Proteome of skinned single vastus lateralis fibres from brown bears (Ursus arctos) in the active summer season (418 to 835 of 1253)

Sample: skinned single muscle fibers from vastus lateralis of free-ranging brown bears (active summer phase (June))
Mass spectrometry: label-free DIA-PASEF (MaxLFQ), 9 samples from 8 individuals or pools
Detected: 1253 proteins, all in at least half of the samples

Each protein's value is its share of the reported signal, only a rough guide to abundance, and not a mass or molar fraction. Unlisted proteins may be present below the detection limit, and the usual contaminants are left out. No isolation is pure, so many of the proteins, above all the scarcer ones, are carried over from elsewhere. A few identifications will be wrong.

gene,name,abundance (ppm),found in
DCN,Decorin,180,9/9
PDLIM1,PDZ and LIM domain protein 1,180,9/9
HSPB7,heat shock protein beta-7,180,9/9
CAVIN1,caveolae-associated protein 1,180,9/9
CACNB1,voltage-dependent L-type calcium channel subunit beta-1 isoform X4,180,9/9
GNB2,guanine nucleotide-binding protein G(I)/G(S)/G(T) subunit beta-2,180,9/9
TMOD1,tropomodulin-1,180,9/9
TPI1,Triosephosphate isomerase,180,9/9
COQ3,"Ubiquinone biosynthesis O-methyltransferase, mitochondrial",180,9/9
TWF2,twinfilin-2,170,9/9
TCAP,telethonin,170,9/9
APOOL,MICOS complex subunit,170,9/9
MLIP,muscular LMNA-interacting protein,170,9/9
ECH1,"delta(3,5)-Delta(2,4)-dienoyl-CoA isomerase, mitochondrial",170,9/9
DNAJB4,dnaJ homolog subfamily B member 4 isoform X1,170,9/9
TECR,very-long-chain enoyl-CoA reductase,170,9/9
EVPL,envoplakin isoform X2,170,9/9
MYO18A,unconventional myosin-XVIIIa isoform X5,170,9/9
PACSIN3,protein kinase C and casein kinase substrate in neurons protein 3 isoform X1,170,9/9
HSP90AA1,heat shock protein HSP 90-alpha,170,9/9
NDUFB9,NADH dehydrogenase [ubiquinone] 1 beta subcomplex subunit 9,170,9/9
MAP4,Microtubule-associated protein,170,9/9
LOC113270627,ATPase family AAA domain-containing protein 3,170,9/9
ALDH18A1,Delta-1-pyrroline-5-carboxylate synthase,170,9/9
RPS27L,40S ribosomal protein S27,170,9/9
PTGES2,prostaglandin E synthase 2,170,9/9
SLC25A13,calcium-binding mitochondrial carrier protein Aralar2 isoform X2,170,9/9
PPP1CB,Serine/threonine-protein phosphatase,160,9/9
NDUFA11,NADH dehydrogenase [ubiquinone] 1 alpha subcomplex subunit 11,160,8/9
DYNC1H1,cytoplasmic dynein 1 heavy chain 1 isoform X2,160,9/9
ALDH9A1,4-trimethylaminobutyraldehyde dehydrogenase,160,9/9
RPL4,60S ribosomal protein L4,160,9/9
DHRS7C,dehydrogenase/reductase SDR family member 7C isoform X2,160,9/9
VAPA,vesicle-associated membrane protein-associated protein A isoform X2,160,9/9
MYO6,unconventional myosin-VI isoform X1,160,9/9
L2HGDH,"L-2-hydroxyglutarate dehydrogenase, mitochondrial isoform X1",160,9/9
FLNB,filamin-B isoform X1,160,9/9
MYO18B,unconventional myosin-XVIIIb,160,9/9
NAP1L4,nucleosome assembly protein 1-like 4 isoform X2,160,9/9
LOC113246281,Spectrin beta chain,160,9/9
ATAD1,ATPase family AAA domain-containing protein 1,160,9/9
RAB18,ras-related protein Rab-18,160,9/9
MDH1,Malate dehydrogenase,160,9/9
LONP1,"Lon protease homolog, mitochondrial",160,9/9
LMOD2,leiomodin-2,160,9/9
LOC113242901,ras-related protein Rab-11A-like,160,9/9
PMPCB,mitochondrial-processing peptidase subunit beta,160,8/9
GATD3A,"glutamine amidotransferase-like class 1 domain-containing protein 3A, mitochondrial isoform X1",150,9/9
RPL23,60S ribosomal protein L23,150,9/9
HSD17B10,3-hydroxyacyl-CoA dehydrogenase type-2,150,9/9
COL6A3,collagen alpha-3(VI) chain isoform X3,150,9/9
DAG1,dystroglycan,150,9/9
HSP90B1,endoplasmin,150,9/9
BCAP31,B-cell receptor-associated protein,150,9/9
BAG3,BAG family molecular chaperone regulator 3 isoform X1,150,9/9
VCP,transitional endoplasmic reticulum ATPase,150,9/9
RPS15A,40S ribosomal protein S15a,150,9/9
ECI2,"enoyl-CoA delta isomerase 2, mitochondrial isoform X2",150,9/9
HSD17B8,estradiol 17-beta-dehydrogenase 8 isoform X2,150,9/9
RPL34,60S ribosomal protein L34,150,9/9
CTSD,cathepsin D,140,9/9
RAN,GTP-binding nuclear protein Ran,140,9/9
PKP1,plakophilin-1,140,9/9
LOC113244413,monocarboxylate transporter 1,140,9/9
STAC3,SH3 and cysteine-rich domain-containing protein 3 isoform X1,140,9/9
ESD,S-formylglutathione hydrolase,140,9/9
RAB5B,ras-related protein Rab-5B,140,9/9
RTCB,RNA-splicing ligase RtcB homolog,140,9/9
OSBP,Oxysterol-binding protein,140,9/9
NPM1,nucleophosmin isoform X1,140,9/9
P4HB,Protein disulfide-isomerase,140,9/9
MRPL27,"39S ribosomal protein L27, mitochondrial",140,8/9
TMED9,transmembrane emp24 domain-containing protein 9,140,9/9
PHKA1,Phosphorylase b kinase regulatory subunit,140,9/9
RPS2,40S ribosomal protein S2,140,9/9
DHRS7B,dehydrogenase/reductase SDR family member 7B isoform X3,140,9/9
HRC,sarcoplasmic reticulum histidine-rich calcium-binding protein,140,9/9
CAMK2G,calcium/calmodulin-dependent protein kinase type II subunit gamma isoform X3,140,9/9
CDH13,cadherin-13 isoform X1,140,9/9
TMEM109,transmembrane protein 109,140,9/9
FBL,rRNA 2'-O-methyltransferase fibrillarin,140,9/9
HNRNPU,heterogeneous nuclear ribonucleoprotein U isoform X2,140,9/9
MAP3K20,mitogen-activated protein kinase kinase kinase 20 isoform X2,140,9/9
RPL5,60S ribosomal protein L5,140,9/9
RPS12,40S ribosomal protein S12,140,9/9
LOC113267633,Eukaryotic translation initiation factor 3 subunit C,140,9/9
LOC113266563,SURF1-like protein,130,9/9
GNAI2,guanine nucleotide-binding protein G(I) subunit alpha-2,130,9/9
ACADSB,"short/branched chain specific acyl-CoA dehydrogenase, mitochondrial isoform X1",130,9/9
EIF4A2,eukaryotic initiation factor 4A-II,130,9/9
EEF1A1,Elongation factor 1-alpha,130,9/9
NEXN,nexilin isoform X2,130,9/9
HIBADH,3-hydroxyisobutyrate dehydrogenase,130,9/9
RPN1,Dolichyl-diphosphooligosaccharide--protein glycosyltransferase subunit 1,130,9/9
TMEM70,"transmembrane protein 70, mitochondrial",130,9/9
ATL2,atlastin-2 isoform X1,130,9/9
MRPS35,"28S ribosomal protein S35, mitochondrial isoform X2",130,9/9
TIMM44,Mitochondrial import inner membrane translocase subunit TIM44,130,9/9
LOC113268718,mitochondrial amidoxime reducing component 2-like,130,9/9
RDH14,retinol dehydrogenase 14,130,9/9
MYH15,myosin-15,130,7/9
DDX1,ATP-dependent RNA helicase DDX1,130,9/9
PERM1,PGC-1 and ERR-induced regulator in muscle protein 1,130,9/9
NDUFB4,NADH dehydrogenase [ubiquinone] 1 beta subcomplex subunit 4,130,9/9
DDOST,Dolichyl-diphosphooligosaccharide--protein glycosyltransferase 48 kDa subunit,130,9/9
LOC113257653,Tubulin alpha chain,130,9/9
LOC113258625,junctophilin-2,130,9/9
RAB7A,ras-related protein Rab-7a,130,9/9
COQ5,"2-methoxy-6-polyprenyl-1,4-benzoquinol methylase, mitochondrial",130,9/9
COL6A1,collagen alpha-1(VI) chain,130,9/9
LOC113249512,Peroxiredoxin,130,9/9
ACAD9,"acyl-CoA dehydrogenase family member 9, mitochondrial",130,9/9
CACNG1,Voltage-dependent calcium channel gamma-1 subunit,130,9/9
MTX2,metaxin-2 isoform X1,130,9/9
LOC113261754,Core histone macro-H2A,130,9/9
LOC113246316,heat shock-related 70 kDa protein 2,130,9/9
LOC113256407,nascent polypeptide-associated complex subunit alpha isoform X2,130,9/9
PSMA4,Proteasome subunit alpha type,130,9/9
DNAJA2,dnaJ homolog subfamily A member 2,120,9/9
RPSA,40S ribosomal protein SA,120,9/9
RPL15,Ribosomal protein L15,120,9/9
CAP2,Adenylyl cyclase-associated protein,120,9/9
FBN1,fibrillin-1,120,9/9
CAV1,Caveolin,120,9/9
DMAC2L,"ATP synthase subunit s, mitochondrial",120,9/9
G3BP1,ras GTPase-activating protein-binding protein 1,120,9/9
NDUFS8,"NADH dehydrogenase [ubiquinone] iron-sulfur protein 8, mitochondrial isoform X2",120,9/9
TOMM70,mitochondrial import receptor subunit TOM70,120,9/9
PRKACA,cAMP-dependent protein kinase catalytic subunit alpha,120,9/9
GSDMA,gasdermin-A isoform X1,120,9/9
TRAP1,"heat shock protein 75 kDa, mitochondrial isoform X1",120,9/9
RPL21,60S ribosomal protein L21,120,9/9
PSMA6,Proteasome subunit alpha type,120,9/9
SMTNL2,smoothelin-like protein 2 isoform X1,120,9/9
CENPF,centromere protein F,120,9/9
GPD2,Glycerol-3-phosphate dehydrogenase,120,9/9
RPL8,60S ribosomal protein L8,120,9/9
LOC113246045,myosin-6,110,9/9
OCIAD1,OCIA domain-containing protein 1 isoform X5,110,9/9
ACADL,"long-chain specific acyl-CoA dehydrogenase, mitochondrial isoform X1",110,9/9
RBBP7,histone-binding protein RBBP7 isoform X1,110,8/9
ABHD16A,protein ABHD16A isoform X2,110,9/9
PSMB6,Proteasome subunit beta,110,9/9
EIF4G1,eukaryotic translation initiation factor 4 gamma 1 isoform X1,110,9/9
RPS10,40S ribosomal protein S10 isoform X2,110,9/9
STIP1,stress-induced-phosphoprotein 1,110,9/9
GHITM,growth hormone-inducible transmembrane protein,110,9/9
PBXIP1,pre-B-cell leukemia transcription factor-interacting protein 1 isoform X1,110,9/9
PEBP1,phosphatidylethanolamine-binding protein 1,110,7/9
PGRMC2,membrane-associated progesterone receptor component 2,110,9/9
DDX3X,ATP-dependent RNA helicase DDX3X isoform X2,110,9/9
CALM1,Calmodulin,110,9/9
ARL6IP5,PRA1 family protein,110,9/9
COL6A2,collagen alpha-2(VI) chain isoform X1,110,9/9
RPL14,60S ribosomal protein L14,110,9/9
ZADH2,prostaglandin reductase 3,110,8/9
DYNC1LI1,Dynein light intermediate chain,110,9/9
DDX17,probable ATP-dependent RNA helicase DDX17,110,9/9
IVD,"isovaleryl-CoA dehydrogenase, mitochondrial isoform X1",110,9/9
UNC45B,protein unc-45 homolog B,110,9/9
SLMAP,sarcolemmal membrane-associated protein isoform X16,110,9/9
LMNB1,lamin-B1,110,9/9
EHD2,EH domain-containing protein 2,110,8/9
TFAM,"transcription factor A, mitochondrial",110,9/9
CA14,carbonic anhydrase 14,110,9/9
DBT,Dihydrolipoamide acetyltransferase component of pyruvate dehydrogenase complex,110,9/9
SCP2,non-specific lipid-transfer protein,110,9/9
COMT,Catechol O-methyltransferase,110,9/9
COQ7,"5-demethoxyubiquinone hydroxylase, mitochondrial",100,9/9
SYNCRIP,heterogeneous nuclear ribonucleoprotein Q isoform X1,100,9/9
PCCA,"propionyl-CoA carboxylase alpha chain, mitochondrial isoform X1",100,9/9
NDUFV3,"NADH dehydrogenase [ubiquinone] flavoprotein 3, mitochondrial isoform X1",100,9/9
ALDH3A2,Aldehyde dehydrogenase,100,9/9
TST,Sulfurtransferase,100,9/9
LPCAT3,lysophospholipid acyltransferase 5,100,9/9
PDIA3,Protein disulfide-isomerase,100,9/9
CA3,Carbonic anhydrase,100,9/9
DHRS7,dehydrogenase/reductase SDR family member 7,100,9/9
NCL,nucleolin,100,9/9
LOC113253952,serotransferrin-like,100,9/9
PPP1R12B,Protein phosphatase 1 regulatory subunit,100,9/9
PSMC2,26S proteasome regulatory subunit 7,100,9/9
PGK1,Phosphoglycerate kinase,100,9/9
EEF1D,elongation factor 1-delta isoform X1,100,9/9
AGPAT5,1-acyl-sn-glycerol-3-phosphate acyltransferase epsilon isoform X1,100,9/9
NDUFB8,"NADH dehydrogenase [ubiquinone] 1 beta subcomplex subunit 8, mitochondrial",100,9/9
NRAS,,100,9/9
AHCY,Adenosylhomocysteinase,99,9/9
LOC113244843,Cytochrome c oxidase subunit,99,6/9
FGA,fibrinogen alpha chain,99,9/9
TMX1,thioredoxin-related transmembrane protein 1,99,9/9
PCCB,"propionyl-CoA carboxylase beta chain, mitochondrial isoform X1",99,9/9
DNAJA3,"dnaJ homolog subfamily A member 3, mitochondrial isoform X2",98,9/9
IDE,insulin-degrading enzyme isoform X2,98,9/9
POF1B,protein POF1B,98,9/9
FABP5,fatty acid-binding protein 5 isoform X1,98,9/9
MFN2,mitofusin-2 isoform X1,97,9/9
APOH,beta-2-glycoprotein 1,97,8/9
PGAM2,Phosphoglycerate mutase,97,9/9
SF3B1,splicing factor 3B subunit 1 isoform X2,97,8/9
COX3,Cytochrome c oxidase subunit 3,97,9/9
SNRPD1,Small nuclear ribonucleoprotein Sm D1,96,8/9
CLIP1,CAP-Gly domain-containing linker protein 1 isoform X2,96,9/9
LOC113251648,tubulin beta-3 chain,96,9/9
HNRNPC,heterogeneous nuclear ribonucleoproteins C1/C2 isoform X4,95,9/9
GOT1,Aspartate aminotransferase,95,9/9
DDX39B,spliceosome RNA helicase DDX39B,95,9/9
FHOD1,FH1/FH2 domain-containing protein 1,95,9/9
TNS1,tensin-1 isoform X1,95,9/9
DTNA,dystrobrevin alpha isoform X4,95,9/9
SSBP1,"single-stranded DNA-binding protein, mitochondrial",94,9/9
RPL18A,60S ribosomal protein L18a,94,9/9
CORO6,Coronin,94,9/9
GLUL,Glutamine synthetase,94,6/9
RPL29,60S ribosomal protein L29,94,9/9
CCDC127,coiled-coil domain-containing protein 127,94,9/9
TMEM143,transmembrane protein 143 isoform X2,93,9/9
SGCB,beta-sarcoglycan isoform X2,93,8/9
IARS2,"isoleucine--tRNA ligase, mitochondrial",93,9/9
HAL,Histidine ammonia-lyase,92,9/9
PSMA1,Proteasome subunit alpha type,92,9/9
SFXN5,Sidoreflexin,92,9/9
DYNLL1,Dynein light chain,91,8/9
ANKRD2,ankyrin repeat domain-containing protein 2,91,9/9
MTFP1,mitochondrial fission process protein 1 isoform X1,91,9/9
KIF5B,Kinesin-like protein,90,9/9
ABLIM2,actin-binding LIM protein 2 isoform X1,90,9/9
HNRNPM,heterogeneous nuclear ribonucleoprotein M isoform X9,90,9/9
TFRC,transferrin receptor protein 1 isoform X1,90,9/9
CLYBL,"citramalyl-CoA lyase, mitochondrial isoform X1",90,9/9
ARL8B,ADP-ribosylation factor-like protein 8B,90,9/9
PSMD11,26S proteasome non-ATPase regulatory subunit 11 isoform X1,89,9/9
ARG1,Arginase,89,9/9
SGCA,alpha-sarcoglycan,89,8/9
MYOZ2,myozenin-2,89,9/9
LOC113242144,"cytochrome c oxidase subunit 7B, mitochondrial",88,8/9
NLRX1,NLR family member X1,88,9/9
GCDH,"glutaryl-CoA dehydrogenase, mitochondrial isoform X2",88,9/9
PURA,transcriptional activator protein Pur-alpha,88,9/9
ATP1B2,Sodium/potassium-transporting ATPase subunit beta,88,9/9
SDHC,"succinate dehydrogenase cytochrome b560 subunit, mitochondrial",87,9/9
LOC113241702,cytochrome P450 2D15 isoform X2,87,9/9
IMPDH2,Inosine-5'-monophosphate dehydrogenase,87,7/9
HSPE1,"10 kDa heat shock protein, mitochondrial isoform X4",87,9/9
QDPR,dihydropteridine reductase,87,9/9
PSMA7,Proteasome subunit alpha type,87,9/9
TRIM54,tripartite motif-containing protein 54,87,9/9
MTX1,metaxin-1,87,9/9
EIF3B,Eukaryotic translation initiation factor 3 subunit B,86,9/9
LOC113260329,serum paraoxonase/lactonase 3-like isoform X3,86,9/9
AK1,Adenylate kinase isoenzyme 1,86,9/9
MYL6B,myosin light chain 6B,86,9/9
CUNH4orf54,uncharacterized protein C4orf54 homolog,86,9/9
MRPL39,"39S ribosomal protein L39, mitochondrial isoform X2",86,9/9
LAMP1,lysosome-associated membrane glycoprotein 1,86,9/9
PPP3CA,Serine/threonine-protein phosphatase,86,9/9
LOC113257773,Histone H2A,85,9/9
HNRNPK,heterogeneous nuclear ribonucleoprotein K isoform X3,85,9/9
GDI2,Rab GDP dissociation inhibitor,85,9/9
ITGB1,Integrin beta,85,9/9
PSMD4,26S proteasome non-ATPase regulatory subunit 4 isoform X1,85,8/9
DDB1,DNA damage-binding protein 1,85,9/9
RPL24,60S ribosomal protein L24,84,9/9
VPS13A,vacuolar protein sorting-associated protein 13A isoform X3,84,9/9
HNRNPDL,heterogeneous nuclear ribonucleoprotein D-like isoform X2,84,9/9
AP2M1,AP-2 complex subunit mu isoform X1,84,9/9
CDC42,cell division control protein 42 homolog isoform X1,84,9/9
C3,complement C3,83,5/9
NAPA,alpha-soluble NSF attachment protein,83,9/9
YWHAG,14-3-3 protein gamma,82,9/9
RTN4IP1,"reticulon-4-interacting protein 1, mitochondrial isoform X1",81,9/9
RPN2,Dolichyl-diphosphooligosaccharide--protein glycosyltransferase subunit 2,81,9/9
USP14,Ubiquitin carboxyl-terminal hydrolase,81,7/9
ATP1A1,Sodium/potassium-transporting ATPase subunit alpha,80,9/9
CUL5,cullin-5,80,9/9
EIF3D,Eukaryotic translation initiation factor 3 subunit D,80,9/9
NOS1,"nitric oxide synthase, brain",80,9/9
RPL35A,60S ribosomal protein L35a,80,9/9
VWA8,von Willebrand factor A domain-containing protein 8,79,9/9
SRSF5,serine/arginine-rich splicing factor 5 isoform X2,79,6/9
ALDH5A1,Succinate-semialdehyde dehydrogenase,79,9/9
AGK,"acylglycerol kinase, mitochondrial",79,9/9
PDPR,"pyruvate dehydrogenase phosphatase regulatory subunit, mitochondrial isoform X1",79,9/9
LRBA,lipopolysaccharide-responsive and beige-like anchor protein isoform X2,79,7/9
SORBS1,sorbin and SH3 domain-containing protein 1 isoform X9,78,9/9
HDLBP,vigilin,78,9/9
PADI2,protein-arginine deiminase type-2,78,8/9
SNRNP200,U5 small nuclear ribonucleoprotein 200 kDa helicase,78,9/9
KPNA3,Importin subunit alpha,78,9/9
EIF3A,Eukaryotic translation initiation factor 3 subunit A,78,9/9
PROB1,proline-rich basic protein 1,78,9/9
HACD1,Very-long-chain (3R)-3-hydroxyacyl-CoA dehydratase,78,8/9
RMDN1,regulator of microtubule dynamics protein 1 isoform X1,78,9/9
PCYOX1,prenylcysteine oxidase 1,78,9/9
LOC113246307,"C-1-tetrahydrofolate synthase, cytoplasmic",77,8/9
ACYP2,Acylphosphatase,77,9/9
KPNA4,Importin subunit alpha,77,8/9
LOC113271216,"protein SCO1 homolog, mitochondrial",77,9/9
BCKDHA,2-oxoisovalerate dehydrogenase subunit alpha,77,8/9
GLUD1,"glutamate dehydrogenase 1, mitochondrial isoform X1",77,9/9
CAPN3,calpain-3 isoform X1,76,9/9
FECH,Ferrochelatase,76,9/9
SH3GLB1,endophilin-B1 isoform X1,76,9/9
RPS26,40S ribosomal protein S26,76,7/9
FABP4,"fatty acid-binding protein, adipocyte",76,6/9
METTL7A,methyltransferase-like protein 7A,76,9/9
MSN,moesin,76,9/9
SPG7,paraplegin,76,9/9
LNPK,endoplasmic reticulum junction formation protein lunapark isoform X3,75,9/9
ALDH4A1,Multifunctional fusion protein,75,9/9
ALPK3,alpha-protein kinase 3,75,9/9
DNAJC11,dnaJ homolog subfamily C member 11,75,9/9
LOC113249363,chitinase domain-containing protein 1,75,9/9
FYCO1,FYVE and coiled-coil domain-containing protein 1 isoform X2,75,8/9
ND4,NADH-ubiquinone oxidoreductase chain 4,75,9/9
EIF3H,Eukaryotic translation initiation factor 3 subunit H,75,8/9
CAPZA1,F-actin-capping protein subunit alpha,74,9/9
TIMM50,Mitochondrial import inner membrane translocase subunit TIM50,74,9/9
LAP3,cytosol aminopeptidase,74,9/9
ENDOG,Endonuclease,73,9/9
FIS1,Mitochondrial fission 1 protein,73,9/9
GPD1,Glycerol-3-phosphate dehydrogenase,73,8/9
GPT2,alanine aminotransferase 2 isoform X1,72,7/9
RAB2A,ras-related protein Rab-2A,72,9/9
HNRNPH1,heterogeneous nuclear ribonucleoprotein H isoform X2,72,9/9
LRRFIP1,leucine-rich repeat flightless-interacting protein 1 isoform X12,72,9/9
FBP2,"fructose-1,6-bisphosphatase isozyme 2 isoform X1",72,8/9
FKBP3,Peptidylprolyl isomerase,71,8/9
HARS,"histidine--tRNA ligase, cytoplasmic",71,9/9
GPI,Glucose-6-phosphate isomerase,71,9/9
LAMA2,laminin subunit alpha-2 isoform X1,71,9/9
MUT,"methylmalonyl-CoA mutase, mitochondrial",70,9/9
RPS5,40S ribosomal protein S5,70,9/9
RAC1,ras-related C3 botulinum toxin substrate 1,70,6/9
DDX6,probable ATP-dependent RNA helicase DDX6,70,9/9
FGG,fibrinogen gamma chain isoform X2,70,9/9
LAMC1,laminin subunit gamma-1,70,9/9
ATP1B4,Sodium/potassium-transporting ATPase subunit beta,70,9/9
CAPN1,calpain-1 catalytic subunit,69,9/9
PNPT1,"polyribonucleotide nucleotidyltransferase 1, mitochondrial isoform X2",69,9/9
TBRG4,FAST kinase domain-containing protein 4,69,9/9
LMAN2,vesicular integral-membrane protein VIP36,69,9/9
SLC16A3,monocarboxylate transporter 4 isoform X1,69,9/9
ACAD8,"isobutyryl-CoA dehydrogenase, mitochondrial isoform X1",69,9/9
NT5DC3,5'-nucleotidase domain-containing protein 3,69,9/9
ANXA1,Annexin,69,9/9
ELAVL1,ELAV-like protein,68,9/9
RRAS,ras-related protein R-Ras isoform X1,68,9/9
MATR3,matrin-3 isoform X2,68,9/9
NDUFAF1,"complex I intermediate-associated protein 30, mitochondrial",68,9/9
PA2G4,proliferation-associated protein 2G4,68,9/9
ACOX3,Acyl-coenzyme A oxidase,68,9/9
BPHL,valacyclovir hydrolase isoform X2,68,8/9
PDP1,pyruvate dehyrogenase phosphatase catalytic subunit 1 isoform X3,68,8/9
MLEC,malectin isoform X1,67,9/9
LOC113253249,myosin regulatory light polypeptide 9 isoform X1,67,9/9
MYH14,myosin-14,67,9/9
RHOA,transforming protein RhoA,67,9/9
PDK2,Protein-serine/threonine kinase,67,8/9
TMEM65,transmembrane protein 65,67,9/9
PSMA2,Proteasome subunit alpha type,67,9/9
CAMK2B,calcium/calmodulin-dependent protein kinase type II subunit beta isoform X1,66,9/9
SAR1A,GTP-binding protein SAR1a,66,9/9
LOC113258768,guanine nucleotide-binding protein G(S) subunit alpha isoforms XLas-like,66,9/9
GSN,gelsolin isoform X3,66,9/9
HSPB2,heat shock protein beta-2,66,7/9
LOC113252869,14-3-3 protein zeta/delta,66,8/9
PSMD2,26S proteasome non-ATPase regulatory subunit 2,65,7/9
EIF3L,Eukaryotic translation initiation factor 3 subunit L,65,9/9
SERBP1,plasminogen activator inhibitor 1 RNA-binding protein isoform X3,65,9/9
PSMB5,Proteasome subunit beta,65,9/9
SLC25A10,mitochondrial dicarboxylate carrier,65,9/9
PMPCA,mitochondrial-processing peptidase subunit alpha isoform X1,65,8/9
DPYSL2,dihydropyrimidinase-related protein 2,65,8/9
RPL17,60S ribosomal protein L17,65,9/9
PRXL2A,redox-regulatory protein FAM213A isoform X2,65,9/9
PPP2R1A,serine/threonine-protein phosphatase 2A 65 kDa regulatory subunit A alpha isoform isoform X4,65,9/9
HNRNPA1,heterogeneous nuclear ribonucleoprotein A1 isoform X2,65,9/9
PSMC5,26S proteasome regulatory subunit 8 isoform X2,65,8/9
AASS,"alpha-aminoadipic semialdehyde synthase, mitochondrial isoform X1",65,8/9
SMTNL1,smoothelin-like protein 1,64,9/9
CALR,Calreticulin,64,9/9
PSMA3,Proteasome subunit alpha type,64,9/9
EIF3E,Eukaryotic translation initiation factor 3 subunit E,64,9/9
TMX3,protein disulfide-isomerase TMX3,64,9/9
TALDO1,Transaldolase,63,7/9
ARF1,ADP-ribosylation factor 1,63,9/9
KHDRBS1,"KH domain-containing, RNA-binding, signal transduction-associated protein 1",63,8/9
FLOT1,Flotillin,63,9/9
PSMB1,Proteasome subunit beta,63,9/9
PPIB,Peptidyl-prolyl cis-trans isomerase,63,9/9
NPEPPS,Aminopeptidase,63,9/9
COPB1,Coatomer subunit beta,62,9/9
RAB14,ras-related protein Rab-14,62,9/9
VPS35,Vacuolar protein sorting-associated protein 35,62,9/9
RAB3A,ras-related protein Rab-3A,62,9/9
GGH,Folate gamma-glutamyl hydrolase,62,9/9
ANXA5,Annexin,62,7/9
ANXA11,Annexin,62,8/9
MRPL45,"39S ribosomal protein L45, mitochondrial",62,9/9
SPTBN1,Spectrin beta chain,61,9/9
JSRP1,junctional sarcoplasmic reticulum protein 1,61,8/9
MAPRE2,microtubule-associated protein RP/EB family member 2 isoform X3,61,8/9
ADIPOQ,adiponectin,61,9/9
LIMCH1,LIM and calponin homology domains-containing protein 1 isoform X14,61,9/9
SEC22B,vesicle-trafficking protein SEC22b,61,8/9
PDIA6,protein disulfide-isomerase A6,61,9/9
STRN3,striatin-3 isoform X2,61,9/9
BCL2L13,bcl-2-like protein 13 isoform X2,60,9/9
CUNH6orf203,uncharacterized protein C6orf203 homolog,60,9/9
UFL1,E3 UFM1-protein ligase 1,60,9/9
COPB2,Coatomer subunit beta',60,9/9
SYPL1,synaptophysin-like protein 1,60,9/9
LUM,lumican,60,8/9
OXCT1,Succinyl-CoA:3-ketoacid-coenzyme A transferase,59,8/9
RALB,ras-related protein Ral-B,59,9/9
ACOT13,acyl-coenzyme A thioesterase 13,59,9/9
TPP2,tripeptidyl-peptidase 2 isoform X2,59,8/9